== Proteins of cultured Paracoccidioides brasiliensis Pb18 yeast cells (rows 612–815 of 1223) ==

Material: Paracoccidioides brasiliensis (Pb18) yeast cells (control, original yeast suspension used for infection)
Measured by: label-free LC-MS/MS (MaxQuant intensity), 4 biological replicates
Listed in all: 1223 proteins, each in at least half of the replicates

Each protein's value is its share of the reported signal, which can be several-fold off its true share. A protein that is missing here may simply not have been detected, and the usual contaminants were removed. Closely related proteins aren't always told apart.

gene name	protein	abundance (ppm)	detected in
PADG_07140	HMG box domain-containing protein	190	4/4
PADG_00885	MHD domain-containing protein	190	4/4
PADG_08452	3(2),5-bisphosphate nucleotidase	180	4/4
PADG_02472	Dolichyl-phosphate-mannose--protein mannosyltransferase	180	4/4
PADG_06332	Pro-apoptotic serine protease NMA111	180	4/4
PADG_07427	Serine/threonine-protein phosphatase	180	4/4
PADG_06117	Uncharacterized protein	180	4/4
PADG_08341	Histone chaperone	180	4/4
PADG_01678	Peptidase S59 domain-containing protein	180	4/4
PADG_08386	Glycos_transf_1 domain-containing protein	180	4/4
PADG_00140	Glutaredoxin domain-containing protein	180	4/4
PADG_03531	Elongation factor 1-alpha	180	4/4
PADG_07652	CAMK/CAMK1/CAMK1-CMK protein kinase	180	4/4
PADG_01711	Aha1_N domain-containing protein	180	3/4
PADG_02895	Heat shock protein 78, mitochondrial	180	4/4
PADG_06060	Phosphoserine phosphatase SerB	180	4/4
PADG_00221	Ketoreductase domain-containing protein	180	4/4
PADG_05230	HAM1-like N-terminal domain-containing protein	180	4/4
PADG_00291	RCC1-like domain-containing protein	180	4/4
PADG_03108	Piwi domain-containing protein	180	4/4
PADG_05337	Glutamate-5-semialdehyde dehydrogenase	180	4/4
PADG_11417	Guanylate kinase	170	4/4
PADG_05587	RRM domain-containing protein	170	4/4
PADG_02991	Acyl-coenzyme A oxidase	170	3/4
PADG_07515	UBX domain-containing protein 1	170	4/4
PADG_00670	Methyltransferase domain-containing protein	170	4/4
PADG_01152	Actin cytoskeleton-regulatory complex protein PAN1	170	4/4
PADG_02686	Protein hob3	170	4/4
PADG_12430	AMP-binding domain-containing protein	170	4/4
PADG_11733	Glycolate oxidase, subunit GlcD	170	4/4
PADG_03148	RNA helicase	170	4/4
PADG_01160	Eukaryotic translation initiation factor 3 subunit M	170	4/4
PADG_07285	RRM domain-containing protein	170	4/4
PADG_11982	Vacuolar protein sorting-associated protein 1	170	4/4
PADG_05025	Ribosomal protein L24	170	3/4
PADG_01850	Translation machinery-associated protein 20	170	4/4
PADG_02996	LsmAD domain-containing protein	170	4/4
PADG_03680	Proteasome subunit beta	170	3/4
PADG_03362	SCD domain-containing protein	170	4/4
PADG_01567	PX domain-containing protein	170	4/4
HCR1	Eukaryotic translation initiation factor 3 subunit J	160	4/4
PADG_01867	HMG box domain-containing protein	160	3/4
PADG_08468	4-hydroxyphenylpyruvate dioxygenase	160	3/4
PADG_08100	GFO_IDH_MocA domain-containing protein	160	4/4
PADG_07780	Phosphoribosylglycinamide formyltransferase	160	4/4
PADG_08587	Peptidylprolyl isomerase	160	4/4
PADG_08423	RuvB-like helicase	160	4/4
PADG_01718	Saccharopine dehydrogenase	160	4/4
PADG_02640	ABC transporter ATP-binding protein ARB1	160	4/4
PADG_01615	Homocitrate synthase	160	4/4
PADG_01150	NMO domain-containing protein	160	3/4
PADG_05485	Uncharacterized protein	160	3/4
PADG_03326	40S ribosomal protein S9	160	4/4
PADG_04761	Mannosyl-oligosaccharide glucosidase	160	4/4
PADG_04988	NEDD8-activating enzyme E1 regulatory subunit	150	3/4
PADG_08092	Alpha-aminoadipate reductase	150	4/4
PADG_01703	V-type proton ATPase subunit a	150	4/4
PADG_07264	Stress-response A/B barrel domain-containing protein	150	4/4
VPS10	Vacuolar protein sorting/targeting protein 10	150	4/4
PADG_01892	Pre-mRNA-processing protein prp40	150	3/4
PADG_12261	Ubiquitinyl hydrolase 1	150	4/4
PADG_07917	Uncharacterized protein	150	4/4
PADG_04656	Nucleoporin NUP53	150	4/4
PADG_08393	Mitochondrial DNA replication protein YHM2	150	4/4
PADG_05094	T-complex protein 1 subunit zeta	150	4/4
PADG_03691	Glycosidase	150	3/4
PADG_06777	Protein CASP	150	4/4
PADG_12262	Mitochondrial import inner membrane translocase subunit TIM23	150	4/4
PADG_05281	Propionyl-CoA synthetase	150	4/4
PADG_07330	ThiF domain-containing protein	150	4/4
PADG_06575	TBP-associated factor 4	150	4/4
PADG_01555	Sorting nexin-4	140	4/4
PADG_04315	40S ribosomal protein S24	140	4/4
PADG_03793	Dolichyl-diphosphooligosaccharide--protein glycosyltransferase subunit 1	140	4/4
PADG_05937	Chitin synthase activator	140	4/4
PADG_01747	AAA domain-containing protein	140	4/4
PADG_03360	Acetyl-coenzyme A transporter 1	140	4/4
PADG_00666	CSC1/OSCA1-like 7TM region domain-containing protein	140	4/4
PADG_00317	Succinate--CoA ligase	140	4/4
PADG_11766	Alkaline phosphatase	140	4/4
PADG_00331	Uricase	140	4/4
PADG_01940	TFIIS N-terminal domain-containing protein	140	4/4
PADG_11254	RNA helicase	140	4/4
PADG_06290	PROTEASOME_ALPHA_1 domain-containing protein	140	4/4
PADG_07970	Dihydroorotase	140	4/4
PADG_02424	Cell wall protein YJL171C/Tos1 C-terminal domain-containing protein	140	4/4
PADG_00175	Anoctamin dimerisation domain-containing protein	140	4/4
PADG_01296	Methionine aminopeptidase	140	4/4
PADG_02737	IPPc domain-containing protein	140	4/4
PADG_05701	Non-reducing end beta-L-arabinofuranosidase-like GH127 catalytic domain-containing protein	130	4/4
PADG_00718	Histone chaperone	130	4/4
PADG_02101	Glutamine amidotransferase type-2 domain-containing protein	130	4/4
PADG_07152	L-type lectin-like domain-containing protein	130	4/4
PADG_07804	Protein transport protein SEC23	130	4/4
PADG_05849	Guanine nucleotide-exchange factor SEC12	130	4/4
PADG_07494	2Fe-2S ferredoxin-type domain-containing protein	130	4/4
PADG_02212	Serine/threonine-protein phosphatase	130	4/4
PADG_03452	J domain-containing protein	130	4/4
PADG_02448	ATP-dependent (S)-NAD(P)H-hydrate dehydratase	130	4/4
PADG_00608	Formyl-CoA transferase	130	4/4
PADG_00254	3-oxoacyl-[acyl-carrier-protein] reductase	130	4/4
PADG_08078	D-xylose reductase	130	3/4
PADG_06817	J domain-containing protein	130	4/4
PADG_01305	Arginosuccinase	130	4/4
PADG_08176	CRAL-TRIO domain-containing protein	130	4/4
PADG_01668	EF-hand domain-containing protein	130	4/4
PADG_07520	Ca3427-like PBP 2 domain-containing protein	130	4/4
PADG_03508	Peptide-methionine (R)-S-oxide reductase	130	4/4
PADG_03147	Pre-mRNA-processing factor 39	130	4/4
PADG_03325	60S ribosomal protein L21-A	130	3/4
PADG_06604	Acid phosphatase	130	3/4
PADG_03403	Aldedh domain-containing protein	120	4/4
PADG_06585	GMP synthase [glutamine-hydrolyzing]	120	4/4
PADG_12264	CBFD_NFYB_HMF domain-containing protein	120	4/4
PADG_00463	DUF833 domain-containing protein	120	4/4
PADG_02968	Proton-translocating NAD(P)(+) transhydrogenase	120	4/4
PADG_02744	Secondary thiamine-phosphate synthase enzyme	120	4/4
PADG_03397	DNA-directed RNA polymerase	120	4/4
PADG_07835	Replication protein A subunit	120	4/4
PADG_03754	RING zinc finger-like domain-containing protein	120	4/4
PADG_07924	60S ribosomal protein L24	120	3/4
PADG_02597	Acetyl-CoA deacylase	120	4/4
PADG_02728	Sulfite oxidase	120	2/4
PADG_08021	3-deoxy-7-phosphoheptulonate synthase	120	3/4
PADG_00615	Proteasome subunit alpha type	120	3/4
PADG_02057	T-complex protein 1 subunit theta	120	4/4
PADG_01635	Rab-GAP TBC domain-containing protein	120	4/4
PADG_04774	Enoyl-CoA hydratase	120	3/4
PADG_00549	Dolichol-phosphate mannosyltransferase subunit 1	120	4/4
PADG_04487	Chorismate synthase	110	4/4
nad5	NADH-ubiquinone oxidoreductase chain 5	110	4/4
PADG_07895	Eukaryotic translation initiation factor 5B	110	4/4
PADG_00354	40S ribosomal protein S17	110	4/4
PADG_04246	Vacuolar import and degradation protein 27	110	4/4
PADG_02529	Nineteen complex-related protein 2-domain-containing protein	110	4/4
PADG_05929	Protein-L-isoaspartate O-methyltransferase	110	4/4
PADG_01652	HECT-type E3 ubiquitin transferase	110	4/4
PADG_05572	Survival factor 1	110	3/4
PADG_07146	Pyrroline-5-carboxylate reductase	110	4/4
PADG_03852	Nfu_N domain-containing protein	110	4/4
PADG_11835	TOG domain-containing protein	110	4/4
PADG_06164	Cation-transporting ATPase	110	4/4
PADG_08073	Dolichyl-phosphate-mannose--protein mannosyltransferase	110	4/4
PADG_04174	Large ribosomal subunit protein mL53	110	4/4
PADG_07585	Inosine-5-monophosphate dehydrogenase	110	4/4
PADG_02865	RNB domain-containing protein	110	4/4
PADG_01164	Trehalose-phosphatase	110	3/4
PADG_04096	RNA helicase	110	4/4
PADG_08413	Tubulin alpha chain	110	4/4
PADG_08484	T-complex protein 1 subunit epsilon	110	4/4
PADG_04900	Trehalose-6-phosphate synthase	110	4/4
PADG_06120	Cytoskeleton assembly control protein Sla2	110	4/4
PADG_02552	Endoplasmic oxidoreductin-1	100	4/4
PADG_00492	NADH dehydrogenase [ubiquinone] iron-sulfur protein 5	100	4/4
PADG_05097	Cytochrome c oxidase assembly protein COX20, mitochondrial	100	4/4
PADG_08649	Fe-ADH domain-containing protein	100	4/4
PADG_03225	Acyl-CoA desaturase	100	4/4
PADG_00856	DUF292 domain-containing protein	100	4/4
PADG_01405	Protein phosphatase PP2A regulatory subunit A	100	4/4
PADG_03602	Cytochrome b5 heme-binding domain-containing protein	100	4/4
PADG_01891	Translation initiation factor RLI1	100	4/4
PADG_03882	Mitochondrial import inner membrane translocase subunit TIM10	100	4/4
PADG_06583	TRUD domain-containing protein	100	4/4
PADG_06793	Endoplasmic reticulum transmembrane protein	100	4/4
PADG_12279	Homoserine O-acetyltransferase	100	3/4
PADG_02733	FAD-binding PCMH-type domain-containing protein	100	4/4
RCF1	Respiratory supercomplex factor 1, mitochondrial	100	4/4
PADG_12250	Protein-serine/threonine kinase	100	4/4
PADG_04989	D-ribose-5-phosphate ketol-isomerase	99	4/4
PADG_07448	Cysteinyl-tRNA synthetase	99	4/4
PADG_01064	Phospholipase	99	4/4
PADG_06260	AMPKBI domain-containing protein	99	4/4
RPS1	Small ribosomal subunit protein eS1	99	2/4
PADG_05129	UDP-glucose:glycoprotein glucosyltransferase	98	4/4
PADG_01622	sphinganine-1-phosphate aldolase	98	4/4
PADG_07287	WD_REPEATS_REGION domain-containing protein	98	3/4
PADG_07699	S-formylglutathione hydrolase	97	4/4
PADG_05704	TIP120 domain-containing protein	97	4/4
PADG_02300	PPM-type phosphatase domain-containing protein	97	4/4
PADG_05420	PAT1 domain-containing protein	97	4/4
PADG_00510	Vacuolar membrane protease	97	4/4
PADG_01928	S-adenosylmethionine synthase	94	3/4
cprA	NADPH--cytochrome P450 reductase	94	4/4
PADG_07841	Oligosaccharyl transferase subunit	94	2/4
PADG_02114	CREG-like beta-barrel domain-containing protein	93	4/4
PADG_01992	Mitochondrial-processing peptidase subunit alpha	93	4/4
PADG_04083	Protein-synthesizing GTPase	93	4/4
PADG_03074	Transcription elongation factor SPT5	92	3/4
PADG_00894	Rab-GAP TBC domain-containing protein	92	4/4
PADG_03684	DUF1750-domain-containing protein	92	3/4
PADG_00546	Ketoreductase domain-containing protein	92	4/4
PADG_02410	Histone deacetylase	91	4/4
PADG_05896	D-3-phosphoglycerate dehydrogenase	91	4/4
PADG_08662	Cystathionine beta-lyase	91	4/4
PADG_06698	Amidase	90	4/4
PADG_01267	40S ribosomal protein S11	90	4/4
PADG_02076	EDC4-like protein pdc1 beta-propeller domain-containing protein	90	4/4
PADG_08066	Purine nucleoside phosphorylase	90	4/4
FEN1	Flap endonuclease 1	89	4/4
PADG_06961	Usp domain-containing protein	88	4/4
PADG_11955	Nudix hydrolase domain-containing protein	88	4/4
PADG_03698	Mago-bind domain-containing protein	88	3/4
PADG_02611	Parasitic phase-specific protein PSP-1	87	3/4
PADG_05011	Peptidyl-prolyl cis-trans isomerase	87	4/4